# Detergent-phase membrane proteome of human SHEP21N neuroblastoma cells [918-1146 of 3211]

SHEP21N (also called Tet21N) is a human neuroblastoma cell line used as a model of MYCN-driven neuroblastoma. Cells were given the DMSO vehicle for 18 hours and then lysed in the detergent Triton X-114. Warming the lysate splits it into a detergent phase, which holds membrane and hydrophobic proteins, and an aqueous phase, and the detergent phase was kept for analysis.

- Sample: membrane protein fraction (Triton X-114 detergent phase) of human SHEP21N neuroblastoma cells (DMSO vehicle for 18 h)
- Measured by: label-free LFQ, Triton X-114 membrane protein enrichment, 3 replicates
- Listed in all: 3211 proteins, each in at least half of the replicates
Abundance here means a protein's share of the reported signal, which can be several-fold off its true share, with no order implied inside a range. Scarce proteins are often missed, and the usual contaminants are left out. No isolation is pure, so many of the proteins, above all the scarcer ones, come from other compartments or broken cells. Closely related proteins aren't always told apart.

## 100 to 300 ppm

| gene | protein name | usual location |
| --- | --- | --- |
| ACTR1A | Alpha-centractin | cytoplasm and cytoskeleton |
| ADAM17 | Disintegrin and metalloproteinase domain-containing protein 17 | cell membrane |
| AGPAT5 | 1-acyl-sn-glycerol-3-phosphate acyltransferase epsilon | endoplasmic reticulum and nucleus |
| AK6 | Adenylate kinase isoenzyme 6 | cytoplasm and nucleus |
| ALDH2 | Aldehyde dehydrogenase, mitochondrial | mitochondrion |
| ALG2 | Alpha-1,3/1,6-mannosyltransferase ALG2 | endoplasmic reticulum |
| ANAPC2 | Anaphase-promoting complex subunit 2 |  |
| APOL2 | Apolipoprotein L2 |  |
| ARFGEF2 | Brefeldin A-inhibited guanine nucleotide-exchange protein 2 | cytoplasm and membrane |
| ARMC1 | Armadillo repeat-containing protein 1 | cytoplasm and mitochondrion |
| AXL | Tyrosine-protein kinase receptor UFO | cell membrane |
| B4GALT3 | Beta-1,4-galactosyltransferase 3 | Golgi |
| CA12 | Carbonic anhydrase 12 | membrane and cell membrane |
| CAMLG | Guided entry of tail-anchored proteins factor CAMLG | endoplasmic reticulum |
| CAV2 | Caveolin-2 | nucleus and cytoplasm |
| CDC123 | Translation initiation factor eIF2 assembly protein | cytoplasm |
| CDK4 | Cyclin-dependent kinase 4 | cytoplasm and nucleus |
| CIAO2B | Cytosolic iron-sulfur assembly component 2B | nucleus and cytoplasm |
| CKAP4 | Cytoskeleton-associated protein 4 | endoplasmic reticulum and cell membrane |
| CLCN3 | H(+)/Cl(-) exchange transporter 3 | early endosome membrane and late endosome membrane |
| CLCN7 | H(+)/Cl(-) exchange transporter 7 | lysosome |
| CLIC1 | Chloride intracellular channel protein 1 | nucleus and cytoplasm |
| CLPP | ATP-dependent Clp protease proteolytic subunit, mitochondrial | mitochondrion |
| CNN2 | Calponin-2 |  |
| COG8 | Conserved oligomeric Golgi complex subunit 8 | Golgi |
| COQ5 | 2-methoxy-6-polyprenyl-1,4-benzoquinol methylase, mitochondrial | mitochondrion |
| COQ8A | Atypical kinase COQ8A, mitochondrial | mitochondrion |
| CS | Citrate synthase, mitochondrial | mitochondrion |
| CTNNBL1 | Beta-catenin-like protein 1 | nucleus and cytoplasm |
| CYRIB | CYFIP-related Rac1 interactor B | membrane and mitochondrion |
| DCAKD | Dephospho-CoA kinase domain-containing protein |  |
| DCP1A | mRNA-decapping enzyme 1A | cytoplasm and p-body |
| DCTPP1 | dCTP pyrophosphatase 1 | mitochondrion and nucleus |
| DHFR | Dihydrofolate reductase | mitochondrion and cytoplasm |
| DHX9 | ATP-dependent RNA helicase A | nucleus and nucleoplasm |
| DNAJB6 | DnaJ homolog subfamily B member 6 | cytoplasm and perinuclear region |
| EIF2S3/EIF2S3B | Eukaryotic translation initiation factor 2 subunit 3 | cytoplasm and cytosol |
| EIF3A | Eukaryotic translation initiation factor 3 subunit A | cytoplasm |
| EIF3J | Eukaryotic translation initiation factor 3 subunit J | cytoplasm |
| EIF3L | Eukaryotic translation initiation factor 3 subunit L | cytoplasm |
| ELOVL5 | Very long chain fatty acid elongase 5 | endoplasmic reticulum and cell projection |
| EMC2 | ER membrane protein complex subunit 2 | endoplasmic reticulum |
| EPHB2 | Ephrin type-B receptor 2 | cell membrane and cell projection |
| ERGIC3 | Endoplasmic reticulum-Golgi intermediate compartment protein 3 | endoplasmic reticulum and Golgi |
| EXOC2 | Exocyst complex component 2 | midbody and midbody ring |
| EXOC3 | Exocyst complex component 3 | cytoplasm and perinuclear region |
| EXOC5 | Exocyst complex component 5 | cytoplasm and midbody |
| FAM241A | Uncharacterized protein FAM241A | membrane |
| FAP | Prolyl endopeptidase FAP | cell surface and cell membrane |
| FIRRM | FIGNL1-interacting regulator of recombination and mitosis | chromosome and centromere |
| FKBP8 | Peptidyl-prolyl cis-trans isomerase FKBP8 | mitochondrion |
| FLAD1 | FAD synthase | mitochondrion and cytoplasm |
| FLNB | Filamin-B | cytoplasm and cell cortex |
| FNDC3B | Fibronectin type III domain-containing protein 3B | membrane |
| GALK1 | Galactokinase |  |
| GEMIN5 | Gem-associated protein 5 | nucleus and nucleoplasm |
| GFPT1 | Glutamine--fructose-6-phosphate aminotransferase [isomerizing] 1 |  |
| GNAI1 | Guanine nucleotide-binding protein G(i) subunit alpha-1 | nucleus and cytoplasm |
| GNB4 | Guanine nucleotide-binding protein subunit beta-4 |  |
| GOLGA7 | Golgin subfamily A member 7 | Golgi |
| GOLT1B | Vesicle transport protein GOT1B | Golgi |
| GPAT3 | Glycerol-3-phosphate acyltransferase 3 | endoplasmic reticulum |
| GPX1 | Glutathione peroxidase 1 | cytoplasm and mitochondrion |
| HAT1 | Histone acetyltransferase type B catalytic subunit | nucleus and mitochondrion |
| HEATR6 | HEAT repeat-containing protein 6 |  |
| HIGD1A | HIG1 domain family member 1A, mitochondrial | mitochondrion |
| HIKESHI | Protein Hikeshi | cytoplasm and cytosol |
| HNRNPH1 | Heterogeneous nuclear ribonucleoprotein H | nucleus and nucleoplasm |
| HNRNPK | Heterogeneous nuclear ribonucleoprotein K | cytoplasm and nucleus |
| HPCAL1 | Hippocalcin-like protein 1 | membrane |
| HPF1 | Histone PARylation factor 1 | chromosome and nucleus |
| HRAS | GTPase HRas | cell membrane and Golgi |
| HSP90AB2P | Putative heat shock protein HSP 90-beta 2 | cytoplasm |
| IER3IP1 | Immediate early response 3-interacting protein 1 | endoplasmic reticulum |
| INTS10 | Integrator complex subunit 10 | nucleus |
| IQGAP1 | Ras GTPase-activating-like protein IQGAP1 | cell membrane and nucleus |
| LNPEP | Leucyl-cystinyl aminopeptidase | cell membrane and secreted |
| LONP1 | Lon protease homolog, mitochondrial | mitochondrion |
| LPCAT3 | Lysophospholipid acyltransferase 5 | endoplasmic reticulum |
| MAGEA10 | Melanoma-associated antigen 10 | nucleus |
| MAIP1 | m-AAA protease-interacting protein 1, mitochondrial | mitochondrion |
| MAP1B | Microtubule-associated protein 1B | cytoplasm and cytoskeleton |
| MAP2K3 | Dual specificity mitogen-activated protein kinase kinase 3 |  |
| MAPRE1 | Microtubule-associated protein RP/EB family member 1 | cytoplasm and cytoskeleton |
| MBOAT2 | Membrane-bound glycerophospholipid O-acyltransferase 2 | endoplasmic reticulum |
| MED23 | Mediator of RNA polymerase II transcription subunit 23 | nucleus |
| METTL9 | Protein-L-histidine N-pros-methyltransferase | endoplasmic reticulum and mitochondrion |
| MGST2 | Microsomal glutathione S-transferase 2 | endoplasmic reticulum and microsome membrane |
| MICOS13 | MICOS complex subunit MIC13 | mitochondrion |
| MOSPD2 | Motile sperm domain-containing protein 2 | endoplasmic reticulum |
| MPC2 | Mitochondrial pyruvate carrier 2 | mitochondrion |
| MSTO1 | Protein misato homolog 1 | mitochondrion and cytoplasm |
| MT-ATP8 | ATP synthase F(0) complex subunit 8 | mitochondrion |
| MTDH | Protein LYRIC | endoplasmic reticulum and nucleus |
| MTFP1 | Mitochondrial fission process protein 1 | mitochondrion |
| MTX3 | Metaxin-3 | mitochondrion |
| MXRA7 | Matrix-remodeling-associated protein 7 | membrane |
| MYL12A/MYL12B/MYL9 | Myosin regulatory light chain 12A |  |
| MYO1C | Unconventional myosin-Ic | cytoplasm and nucleus |
| NCAPG2 | Condensin-2 complex subunit G2 | nucleus |
| NCKAP1 | Nck-associated protein 1 | cell membrane and cell projection |
| NDST1 | Bifunctional heparan sulfate N-deacetylase/N-sulfotransferase 1 | Golgi |
| NDUFA3 | NADH dehydrogenase [ubiquinone] 1 alpha subcomplex subunit 3 | mitochondrion |
| NDUFB4 | NADH dehydrogenase [ubiquinone] 1 beta subcomplex subunit 4 | mitochondrion |
| NDUFS1 | NADH-ubiquinone oxidoreductase 75 kDa subunit, mitochondrial | mitochondrion |
| NELFCD | Negative elongation factor C/D | nucleus |
| NFKB1 | Nuclear factor NF-kappa-B p105 subunit | cytoplasm and nucleus |
| NIPSNAP2 | Protein NipSnap homolog 2 | mitochondrion |
| NOMO2/NOMO3 | BOS complex subunit NOMO2 | endoplasmic reticulum |
| NT5DC2 | 5'-nucleotidase domain-containing protein 2 | cytoplasm |
| ODR4 | Protein odr-4 homolog | membrane |
| OGFRL1 | Opioid growth factor receptor-like protein 1 |  |
| ORMDL2 | ORM1-like protein 2 | endoplasmic reticulum |
| OXSR1 | Serine/threonine-protein kinase OSR1 | cytoplasm |
| PANK4 | 4'-phosphopantetheine phosphatase | cytoplasm |
| PCID2 | PCI domain-containing protein 2 | cytoplasm and nucleus |
| PES1 | Pescadillo homolog | nucleus and nucleolus |
| PEX11B | Peroxisomal membrane protein 11B | peroxisome |
| PEX13 | Peroxisomal membrane protein PEX13 | peroxisome |
| PEX16 | Peroxisomal membrane protein PEX16 | peroxisome |
| PIGG | GPI ethanolamine phosphate transferase 2, catalytic subunit | endoplasmic reticulum |
| PLIN3 | Perilipin-3 | lipid droplet and endosome membrane |
| PLXNB2 | Plexin-B2 | cell membrane |
| PODXL | Podocalyxin | apical cell membrane and cell projection |
| PPME1 | Protein phosphatase methylesterase 1 |  |
| PPP1CA | Serine/threonine-protein phosphatase PP1-alpha catalytic subunit | cytoplasm and nucleus |
| PPP2R5E | Serine/threonine-protein phosphatase 2A 56 kDa regulatory subunit epsilon isoform | cytoplasm |
| PPP3CA/PPP3CB | Protein phosphatase 3 catalytic subunit alpha | cytoplasm and cell membrane |
| PPP6R1 | Serine/threonine-protein phosphatase 6 regulatory subunit 1 | cytoplasm |
| PRAF2 | PRA1 family protein 2 | endosome membrane |
| PSMA3 | Proteasome subunit alpha type-3 | cytoplasm and nucleus |
| PSMD7 | 26S proteasome non-ATPase regulatory subunit 7 |  |
| PSME2 | Proteasome activator complex subunit 2 |  |
| PTBP1 | Polypyrimidine tract-binding protein 1 | nucleus |
| RAB27A | Ras-related protein Rab-27A | membrane and melanosome |
| RAB39A | Ras-related protein Rab-39A | cell membrane and cytoplasmic vesicle |
| RAB5B | Ras-related protein Rab-5B | cell membrane and early endosome membrane |
| RAB8B | Ras-related protein Rab-8B | cell membrane and cytoplasmic vesicle |
| RANBP2 | E3 SUMO-protein ligase RanBP2 | nucleus and nuclear pore complex |
| RANBP6 | Ran-binding protein 6 | cytoplasm and nucleus |
| RDH13 | Retinol dehydrogenase 13 | mitochondrion |
| RFC3 | Replication factor C subunit 3 | nucleus |
| ROMO1 | Reactive oxygen species modulator 1 | mitochondrion |
| RPL12 | Large ribosomal subunit protein uL11 | cytoplasm |
| RPL13A/RPL13AP3 | Large ribosomal subunit protein uL13 | cytoplasm |
| RPL17 | Large ribosomal subunit protein uL22 | cytoplasm |
| RPL19 | Large ribosomal subunit protein eL19 | cytoplasm |
| RPL21 | Large ribosomal subunit protein eL21 | cytoplasm and cytosol |
| RPL22 | Large ribosomal subunit protein eL22 | cytoplasm |
| RPL24 | Large ribosomal subunit protein eL24 | cytoplasm |
| RPL27A | Large ribosomal subunit protein uL15 | cytoplasm |
| RPL35 | Large ribosomal subunit protein uL29 | cytoplasm |
| RPS17 | Small ribosomal subunit protein eS17 | cytoplasm and nucleus |
| RPS23 | Small ribosomal subunit protein uS12 | cytoplasm and cytosol |
| RPS6KA3 | Ribosomal protein S6 kinase alpha-3 | nucleus and cytoplasm |
| RRN3 | RNA polymerase I-specific transcription initiation factor RRN3 | nucleus and nucleolus |
| S100A13 | Protein S100-A13 | cytoplasm and secreted |
| SAAL1 | Protein SAAL1 | nucleus |
| SARM1 | NAD(+) hydrolase SARM1 | cytoplasm and cell projection |
| SARS1 | Serine--tRNA ligase, cytoplasmic | cytoplasm and nucleus |
| SCD | Stearoyl-CoA desaturase | endoplasmic reticulum |
| SCYL1 | N-terminal kinase-like protein | cytoplasm and cytoskeleton |
| SDHD | Succinate dehydrogenase [ubiquinone] cytochrome b small subunit, mitochondrial | mitochondrion |
| SEC61G | Protein transport protein Sec61 subunit gamma | endoplasmic reticulum |
| SELENOI | Ethanolaminephosphotransferase 1 | endoplasmic reticulum |
| SERPINE1 | Plasminogen activator inhibitor 1 | secreted |
| SH3BP4 | SH3 domain-binding protein 4 | membrane and clathrin-coated pit |
| SHMT2 | Serine hydroxymethyltransferase, mitochondrial | mitochondrion and cytoplasm |
| SLC25A1 | Tricarboxylate transport protein, mitochondrial | mitochondrion |
| SLC25A12 | Electrogenic aspartate/glutamate antiporter SLC25A12, mitochondrial | mitochondrion |
| SLC25A15 | Mitochondrial ornithine transporter 1 | mitochondrion |
| SLC25A4 | ADP/ATP translocase 1 | mitochondrion and membrane |
| SLC33A1 | Acetyl-coenzyme A transporter 1 | endoplasmic reticulum |
| SLC35E1 | Solute carrier family 35 member E1 | membrane |
| SLC35F2 | Solute carrier family 35 member F2 | membrane |
| SLC38A1 | Sodium-coupled neutral amino acid symporter 1 | cell membrane |
| SLC7A11 | Cystine/glutamate transporter | cell membrane and cell projection |
| SLC7A2 | Cationic amino acid transporter 2 | cell membrane |
| SQLE | Squalene monooxygenase | microsome membrane and endoplasmic reticulum |
| STEAP3 | Metalloreductase STEAP3 | endosome membrane |
| STX10 | Syntaxin-10 | Golgi |
| STX18 | Syntaxin-18 | endoplasmic reticulum and Golgi |
| TARS2 | Threonine--tRNA ligase, mitochondrial | mitochondrion |
| TM9SF1 | Transmembrane 9 superfamily member 1 | lysosome and cytoplasmic vesicle |
| TMEM106B | Transmembrane protein 106B | late endosome membrane and lysosome |
| TMEM115 | Transmembrane protein 115 | Golgi |
| TMEM14C | Transmembrane protein 14C | mitochondrion |
| TMEM161A | Transmembrane protein 161A | membrane |
| TMEM209 | Transmembrane protein 209 | membrane and nucleus |
| TMEM245 | Transmembrane protein 245 | membrane |
| TMEM41B | Transmembrane protein 41B | endoplasmic reticulum and endomembrane system |
| TMEM9 | Proton-transporting V-type ATPase complex assembly regulator TMEM9 | lysosome and late endosome membrane |
| TNPO2 | Transportin-2 | cytoplasm and nucleus |
| TOR1B | Torsin-1B | endoplasmic reticulum and nucleus |
| TPP1 | Tripeptidyl-peptidase 1 | lysosome and melanosome |
| TRAM1 | Translocating chain-associated membrane protein 1 | endoplasmic reticulum |
| TRAP1 | Heat shock protein 75 kDa, mitochondrial | mitochondrion |
| TTI2 | TELO2-interacting protein 2 |  |
| TUBA1C | Tubulin alpha-1C chain | cytoplasm and cytoskeleton |
| TUBGCP2 | Gamma-tubulin complex component 2 | cytoplasm and cytoskeleton |
| UBA1 | Ubiquitin-like modifier-activating enzyme 1 | cytoplasm and mitochondrion |
| UBAC2 | Ubiquitin-associated domain-containing protein 2 | endoplasmic reticulum |
| USO1 | General vesicular transport factor p115 | cytoplasm and cytosol |
| UTP20 | Small subunit processome component 20 homolog | nucleus and nucleolus |
| VPS4A | Vacuolar protein sorting-associated protein 4A | late endosome membrane and midbody |
| WDR75 | WD repeat-containing protein 75 | nucleus and nucleolus |
| YIPF5 | Protein YIPF5 | endoplasmic reticulum and Golgi |
| YIPF6 | Protein YIPF6 | Golgi |

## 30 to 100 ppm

| gene | protein | usual location |
| --- | --- | --- |
| ALG8 | Dolichyl pyrophosphate Glc1Man9GlcNAc2 alpha-1,3-glucosyltransferase | endoplasmic reticulum |
| ATRIP | ATR-interacting protein | nucleus |
| CLTA | Clathrin light chain A | cytoplasmic vesicle membrane and membrane |
| DERL2 | Derlin-2 | endoplasmic reticulum |
| DUSP23 | Dual specificity protein phosphatase 23 | cytoplasm and cytosol |
| FDXR | NADPH:adrenodoxin oxidoreductase, mitochondrial | mitochondrion |
| KPNA6 | Importin subunit alpha-7 |  |
| MSMO1 | Methylsterol monooxygenase 1 | endoplasmic reticulum |
| OCLN | Occludin | cell membrane and cell junction |
| PPOX | Protoporphyrinogen oxidase | mitochondrion |
| RABGGTB | Geranylgeranyl transferase type-2 subunit beta |  |
| RMND1 | Required for meiotic nuclear division protein 1 homolog | mitochondrion |
| SERINC1 | Serine incorporator 1 | endoplasmic reticulum |
| SLC6A15 | Sodium-dependent neutral amino acid transporter B(0)AT2 | membrane |
| SLC7A6 | Y+L amino acid transporter 2 | cell membrane |
| STAG2 | Cohesin subunit SA-2 | nucleus and chromosome |
| TBC1D5 | TBC1 domain family member 5 | endosome membrane and cytoplasmic vesicle |
| TIMM44 | Mitochondrial import inner membrane translocase subunit TIM44 | mitochondrion |
| URGCP | Up-regulator of cell proliferation | cytoplasm and nucleus |
| XXYLT1 | Xyloside xylosyltransferase 1 | endoplasmic reticulum |
| ZDHHC13 | Palmitoyltransferase ZDHHC13 | Golgi and cytoplasmic vesicle membrane |